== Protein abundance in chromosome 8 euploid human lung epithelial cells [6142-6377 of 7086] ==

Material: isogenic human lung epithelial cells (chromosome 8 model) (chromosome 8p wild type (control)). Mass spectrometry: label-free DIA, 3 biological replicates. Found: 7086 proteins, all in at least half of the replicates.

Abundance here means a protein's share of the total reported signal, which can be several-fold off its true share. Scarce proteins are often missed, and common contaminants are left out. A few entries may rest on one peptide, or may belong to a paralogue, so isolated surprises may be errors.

Phosphorylase b kinase regulatory subunit alpha, skeletal muscle isoform (PHKA1): 7.3 ppm; Nocturnin (NOCT): 7.3 ppm; F-box only protein 21 (FBXO21): 7.3 ppm; Cytochrome b-245 light chain (CYBA): 7.3 ppm; NHS-like protein 1 (NHSL1): 7.3 ppm; Heat shock 70 kDa protein 6 (HSPA6): 7.3 ppm; TRAF family member-associated NF-kappa-B activator (TANK): 7.3 ppm; Protein Shroom3 (SHROOM3): 7.3 ppm; Transcription initiation factor TFIID subunit 8 (TAF8): 7.3 ppm; Lysine-specific histone demethylase 2 (KDM1B): 7.3 ppm; Patatin-like phospholipase domain-containing protein 4 (PNPLA4): 7.3 ppm; GTP cyclohydrolase 1 feedback regulatory protein (GCHFR): 7.3 ppm; Membrane protein BRI3 (BRI3): 7.3 ppm; Serine/Arginine-related protein 53 (RSRC1): 7.3 ppm; Beta-arrestin-2 (ARRB2): 7.3 ppm; NEDD4 family-interacting protein 2 (NDFIP2): 7.3 ppm; Actin-binding LIM protein 3 (ABLIM3): 7.2 ppm; Rho GTPase-activating protein 12 (ARHGAP12): 7.2 ppm; ETS translocation variant 3 (ETV3): 7.2 ppm; RNA polymerase II subunit A C-terminal domain phosphatase (CTDP1): 7.2 ppm; Mediator of RNA polymerase II transcription subunit 13 (MED13): 7.2 ppm; Septin-5 (SEPTIN5): 7.2 ppm; Triacylglycerol hydrolase DDHD2 (DDHD2): 7.2 ppm; RAF proto-oncogene serine/threonine-protein kinase (RAF1): 7.2 ppm; PMS1 protein homolog 1 (PMS1): 7.2 ppm; Ligand-dependent nuclear receptor-interacting factor 1 (LRIF1): 7.2 ppm; RUN and FYVE domain-containing protein 2 (RUFY2): 7.2 ppm; Zinc finger and BTB domain-containing protein 43 (ZBTB43): 7.2 ppm; LisH domain-containing protein ARMC9 (ARMC9): 7.2 ppm.
UDP-N-acetylglucosamine--dolichyl-phosphate N-acetylglucosaminephosphotransferase (DPAGT1): 7.2 ppm; WD repeat and FYVE domain-containing protein 2 (WDFY2): 7.2 ppm; Nucleosome-remodeling factor subunit BPTF (BPTF): 7.2 ppm; MICAL-like protein 2 (MICALL2): 7.2 ppm; GPN-loop GTPase 3 (GPN3): 7.2 ppm; RANBP2-like and GRIP domain-containing protein 8 (RGPD8/RGPD5): 7.2 ppm; Y+L amino acid transporter 2 (SLC7A6): 7.2 ppm; MLX-interacting protein (MLXIP): 7.1 ppm; Zinc finger protein 414 (ZNF414): 7.1 ppm; Transcription termination factor 1 (TTF1): 7.1 ppm; DNA topoisomerase 2-binding protein 1 (TOPBP1): 7.1 ppm; Protein angel homolog 2 (ANGEL2): 7.1 ppm; Galactocerebrosidase (GALC): 7.1 ppm; FIGNL1-interacting regulator of recombination and mitosis (FIRRM): 7.1 ppm; Lysosomal thioesterase PPT2 (PPT2): 7.1 ppm; tRNA (guanosine(18)-2'-O)-methyltransferase TARBP1 (TARBP1): 7.1 ppm; Kinesin-like protein KIF20B (KIF20B): 7.1 ppm; Nuclear envelope integral membrane protein 1 (NEMP1): 7.1 ppm; WD repeat-containing protein 54 (WDR54): 7.1 ppm; Ubiquitin carboxyl-terminal hydrolase 28 (USP28): 7 ppm; Pleckstrin homology domain-containing family O member 2 (PLEKHO2): 7 ppm; RING finger protein 214 (RNF214): 7 ppm; E3 SUMO-protein ligase ZNF451 (ZNF451): 7 ppm; Kelch-like protein 42 (KLHL42): 7 ppm; Rho GTPase-activating protein 27 (ARHGAP27): 7 ppm; ADP-ribosylation factor-like protein 13B (ARL13B): 7 ppm; Calmodulin-regulated spectrin-associated protein 3 (CAMSAP3): 7 ppm; CLK4-associating serine/arginine rich protein (CLASRP): 7 ppm; Striatin-interacting protein 2 (STRIP2): 7 ppm.
Zinc finger and BTB domain-containing protein 21 (ZBTB21): 7 ppm; Condensin-2 complex subunit H2 (NCAPH2): 7 ppm; Zinc finger protein with KRAB and SCAN domains 1 (ZKSCAN1): 7 ppm; BTB/POZ domain-containing protein KCTD21 (KCTD21): 7 ppm; Allograft inflammatory factor 1-like (AIF1L): 7 ppm; TLE family member 5 (TLE5): 7 ppm; Alpha-crystallin B chain (CRYAB): 7 ppm; Ubiquitin carboxyl-terminal hydrolase BAP1 (BAP1): 6.9 ppm; Histone deacetylase 4 (HDAC4): 6.9 ppm; Phosphatidylinositol 3-kinase regulatory subunit beta (PIK3R2): 6.9 ppm; Arginase-2, mitochondrial (ARG2): 6.9 ppm; Proton-coupled zinc antiporter SLC30A9, mitochondrial (SLC30A9): 6.9 ppm; Acyl-coenzyme A thioesterase MBLAC2 (MBLAC2): 6.9 ppm; DnaJ homolog subfamily B member 14 (DNAJB14): 6.9 ppm; Divergent protein kinase domain 2A (DIPK2A): 6.9 ppm; LysM and putative peptidoglycan-binding domain-containing protein 1 (LYSMD1): 6.9 ppm; Multiple PDZ domain protein (MPDZ): 6.9 ppm; Cytosolic carboxypeptidase 1 (AGTPBP1): 6.9 ppm; Neuroendocrine convertase 2 (PCSK2): 6.9 ppm; Dickkopf-related protein 3 (DKK3): 6.9 ppm; 1-phosphatidylinositol 4,5-bisphosphate phosphodiesterase beta-4 (PLCB4): 6.9 ppm; Protein cornichon homolog 1 (CNIH1): 6.9 ppm; Dual specificity protein kinase CLK2 (CLK2): 6.9 ppm; UDP-N-acetylglucosamine transferase subunit ALG13 (ALG13): 6.8 ppm; Ras-responsive element-binding protein 1 (RREB1): 6.8 ppm; Small integral membrane protein 11 (SMIM11): 6.8 ppm; Rap guanine nucleotide exchange factor 1 (RAPGEF1): 6.8 ppm; WW domain-containing adapter protein with coiled-coil (WAC): 6.8 ppm; Phospholipid scramblase 3 (PLSCR3): 6.8 ppm.
Mitochondrial mRNA pseudouridine synthase RPUSD3 (RPUSD3): 6.8 ppm; Peroxisomal acyl-coenzyme A oxidase 3 (ACOX3): 6.8 ppm; Protein O-mannose kinase (POMK): 6.8 ppm; Zinc transporter 6 (SLC30A6): 6.8 ppm; Gametogenetin-binding protein 2 (GGNBP2): 6.8 ppm; Tumor suppressor candidate gene 1 protein (TUSC1): 6.8 ppm; Pancreatic progenitor cell differentiation and proliferation factor (PPDPF): 6.8 ppm; Folliculin (FLCN): 6.8 ppm; Period circadian protein homolog 1 (PER1): 6.8 ppm; Pleckstrin homology domain-containing family F member 1 (PLEKHF1): 6.7 ppm; Tetratricopeptide repeat protein 5 (TTC5): 6.7 ppm; Cell cycle progression protein 1 (CCPG1): 6.7 ppm; Ubiquitin carboxyl-terminal hydrolase 40 (USP40): 6.7 ppm; E3 ISG15--protein ligase HERC5 (HERC5): 6.7 ppm; Actin-related protein 6 (ACTR6): 6.7 ppm; GRB10-interacting GYF protein 1 (GIGYF1): 6.7 ppm; Rho GTPase-activating protein 10 (ARHGAP10): 6.7 ppm; Retrotransposon-derived protein PEG10 (PEG10): 6.7 ppm; tRNA wybutosine-synthesizing protein 4 (LCMT2): 6.7 ppm; Zinc finger MYM-type protein 2 (ZMYM2): 6.7 ppm; Chromodomain-helicase-DNA-binding protein 3 (CHD3): 6.7 ppm; Upstream stimulatory factor 2 (USF2): 6.7 ppm; Cyclin-dependent kinase 17 (CDK17): 6.7 ppm; Protein zyg-11 homolog B (ZYG11B): 6.7 ppm; GATOR2 complex protein WDR59 (WDR59): 6.7 ppm; WD repeat and coiled-coil-containing protein (WDCP): 6.7 ppm; Centromere protein M (CENPM): 6.7 ppm; R3H domain-containing protein 4 (R3HDM4): 6.6 ppm; E3 ubiquitin-protein ligase RNF115 (RNF115): 6.6 ppm.
Zinc finger MYM-type protein 1 (ZMYM1): 6.6 ppm; NADH dehydrogenase [ubiquinone] 1 subunit C1, mitochondrial (NDUFC1): 6.6 ppm; Baculoviral IAP repeat-containing protein 5 (BIRC5): 6.6 ppm; RING finger protein unkempt homolog (UNK): 6.6 ppm; Mitochondrial enolase superfamily member 1 (ENOSF1): 6.6 ppm; Collagen alpha-1(XII) chain (COL12A1): 6.6 ppm; Adenine nucleotide translocase lysine N-methyltransferase (ANTKMT): 6.6 ppm; NF-kappa-B inhibitor epsilon (NFKBIE): 6.6 ppm; Zinc finger protein 280C (ZNF280C): 6.6 ppm; G1/S-specific cyclin-D1 (CCND1): 6.6 ppm; Ankyrin repeat and SOCS box protein 1 (ASB1): 6.6 ppm; Oxysterol-binding protein-related protein 2 (OSBPL2): 6.6 ppm; StAR-related lipid transfer protein 13 (STARD13): 6.6 ppm; Homocysteine-responsive endoplasmic reticulum-resident ubiquitin-like domain member 2 protein (HERPUD2): 6.6 ppm; Serine/arginine-rich splicing factor 8 (SRSF8): 6.6 ppm; Adenosine 5'-monophosphoramidase HINT3 (HINT3): 6.6 ppm; Nucleolus and neural progenitor protein (NEPRO): 6.6 ppm; DALR anticodon-binding domain-containing protein 3 (DALRD3): 6.6 ppm; Endoplasmic reticulum protein SC65 (P3H4): 6.5 ppm; Integral membrane protein 2B (ITM2B): 6.5 ppm; Mediator of RNA polymerase II transcription subunit 31 (MED31): 6.5 ppm; Cytochrome b5 reductase 4 (CYB5R4): 6.5 ppm; Phospholipase DDHD1 (DDHD1): 6.5 ppm; TNF receptor-associated factor 4 (TRAF4): 6.5 ppm; Chromatin modification-related protein MEAF6 (MEAF6): 6.5 ppm; Uncharacterized protein C1orf198 (C1orf198): 6.5 ppm; Protein FAM118A (FAM118A): 6.5 ppm; Glutaredoxin-2, mitochondrial (GLRX2): 6.5 ppm; Phosphatidate cytidylyltransferase, mitochondrial (TAMM41): 6.5 ppm.
Alpha-actinin-2 (ACTN2): 6.5 ppm; CDK5 regulatory subunit-associated protein 2 (CDK5RAP2): 6.5 ppm; Tetratricopeptide repeat protein 39C (TTC39C): 6.5 ppm; m7GpppN-mRNA hydrolase (DCP2): 6.5 ppm; Mitochondrial nicotinamide adenine dinucleotide transporter SLC25A52 (SLC25A52/SLC25A51): 6.5 ppm; Zinc finger FYVE domain-containing protein 1 (ZFYVE1): 6.5 ppm; Fanconi anemia group A protein (FANCA): 6.5 ppm; Zinc finger protein 318 (ZNF318): 6.5 ppm; Integral membrane protein GPR180 (GPR180): 6.5 ppm; 1-phosphatidylinositol 3-phosphate 5-kinase (PIKFYVE): 6.5 ppm; Solute carrier family 25 member 32 (SLC25A32): 6.4 ppm; RB1-inducible coiled-coil protein 1 (RB1CC1): 6.4 ppm; Protein argonaute-3 (AGO3): 6.4 ppm; Zinc fingers and homeoboxes protein 3 (ZHX3): 6.4 ppm; Retinoic acid-induced protein 1 (RAI1): 6.4 ppm; Phospholipid phosphatase 2 (PLPP2): 6.4 ppm; Codanin-1 (CDAN1): 6.4 ppm; Ribokinase (RBKS): 6.4 ppm; Protein-L-histidine N-pros-methyltransferase (METTL9): 6.4 ppm; CCR4-NOT transcription complex subunit 6-like (CNOT6L/CNOT6): 6.4 ppm; Dual specificity protein phosphatase 22 (DUSP22): 6.4 ppm; Di-N-acetylchitobiase (CTBS): 6.4 ppm; Ubiquitin carboxyl-terminal hydrolase CYLD (CYLD): 6.4 ppm; Nanos homolog 1 (NANOS1): 6.4 ppm; Putative ATP-dependent DNA helicase DDX11-like protein 8 (DDX11L8/DDX11): 6.4 ppm; Prostasin (PRSS8): 6.4 ppm; tRNA-splicing endonuclease subunit Sen2 (TSEN2): 6.4 ppm; YEATS domain-containing protein 2 (YEATS2): 6.4 ppm; Mitotic-spindle organizing protein 2A (MZT2A): 6.4 ppm.
LIM and cysteine-rich domains protein 1 (LMCD1): 6.4 ppm; Diacylglycerol kinase zeta (DGKZ): 6.3 ppm; Afadin (AFDN): 6.3 ppm; Helicase ARIP4 (RAD54L2): 6.3 ppm; 1-phosphatidylinositol 4,5-bisphosphate phosphodiesterase gamma-2 (PLCG2): 6.3 ppm; RCC1 domain-containing protein 1 (RCCD1): 6.3 ppm; Oxysterol-binding protein-related protein 1 (OSBPL1A): 6.3 ppm; MIT domain-containing protein 1 (MITD1): 6.3 ppm; Serine/threonine-protein kinase ULK3 (ULK3): 6.3 ppm; Putative EP400-like protein (EP400P1): 6.3 ppm; Cell division control protein 45 homolog (CDC45): 6.3 ppm; Transmembrane protein 87B (TMEM87B): 6.3 ppm; G patch domain-containing protein 2 (GPATCH2): 6.3 ppm; E3 ubiquitin-protein ligase Midline-1 (MID1): 6.3 ppm; snRNA-activating protein complex subunit 3 (SNAPC3): 6.3 ppm; Rho GTPase-activating protein 5 (ARHGAP5): 6.2 ppm; Autophagy-related protein 13 (ATG13): 6.2 ppm; Methenyltetrahydrofolate synthase domain-containing protein (MTHFSD): 6.2 ppm; Leucine-rich repeat-containing protein 14 (LRRC14): 6.2 ppm; Mothers against decapentaplegic homolog 3 (SMAD3): 6.2 ppm; Rho guanine nucleotide exchange factor 28 (ARHGEF28): 6.2 ppm; CREB-binding protein (CREBBP): 6.2 ppm; Peroxynitrite isomerase THAP4 (THAP4): 6.2 ppm; RecQ-mediated genome instability protein 1 (RMI1): 6.2 ppm; Embigin (EMB): 6.2 ppm; Synaptic vesicle membrane protein VAT-1 homolog-like (VAT1L): 6.2 ppm; E3 ubiquitin-protein ligase MGRN1 (MGRN1): 6.2 ppm; Centromere-associated protein E (CENPE): 6.2 ppm; Zinc finger protein 316 (ZNF316): 6.2 ppm.
Oxidoreductase-like domain-containing protein 1 (OXLD1): 6.2 ppm; Lysine-specific demethylase 9 (RSBN1): 6.1 ppm; Tubulointerstitial nephritis antigen-like (TINAGL1): 6.1 ppm; Calcium/calmodulin-dependent protein kinase kinase 2 (CAMKK2): 6.1 ppm; Selenoprotein N (SELENON): 6.1 ppm; Neural cell adhesion molecule L1 (L1CAM): 6.1 ppm; Cyclic AMP-dependent transcription factor ATF-2 (ATF2): 6.1 ppm; Protein PMS2CL (PMS2CL): 6.1 ppm; Solute carrier family 12 member 3 (SLC12A3): 6.1 ppm; Carbohydrate sulfotransferase 14 (CHST14): 6.1 ppm; AMP deaminase 3 (AMPD3): 6.1 ppm; MARVEL domain-containing protein 3 (MARVELD3): 6.1 ppm; Transcription factor E2-alpha (TCF3): 6.1 ppm; N-acetyltaurine hydrolase (PTER): 6.1 ppm; Adenylosuccinate synthetase isozyme 1 (ADSS1): 6.1 ppm; Phosphatidylinositol 5-phosphate 4-kinase type-2 beta (PIP4K2B): 6.1 ppm; RING finger and CHY zinc finger domain-containing protein 1 (RCHY1): 6.1 ppm; Intraflagellar transport protein 20 homolog (IFT20): 6 ppm; Protein GPR108 (GPR108): 6 ppm; Death domain-containing protein CRADD (CRADD): 6 ppm; Protein SREK1IP1 (SREK1IP1): 6 ppm; tRNA (cytosine(34)-C(5))-methyltransferase, mitochondrial (NSUN3): 6 ppm; Denticleless protein homolog (DTL): 6 ppm; Chromodomain-helicase-DNA-binding protein 2 (CHD2): 6 ppm; Ecotropic viral integration site 5 protein homolog (EVI5): 6 ppm; Proline-rich protein 11 (PRR11): 6 ppm; FERM, ARHGEF and pleckstrin domain-containing protein 1 (FARP1): 6 ppm; Protein C-ets-1 (ETS1): 6 ppm; Tripartite motif-containing protein 44 (TRIM44): 6 ppm.
Kinesin-like protein KIF13B (KIF13B): 5.9 ppm; Coiled-coil domain-containing protein 91 (CCDC91): 5.9 ppm; Cyclin-dependent kinase 2-interacting protein (CINP): 5.9 ppm; Nuclear receptor-binding protein 2 (NRBP2): 5.9 ppm.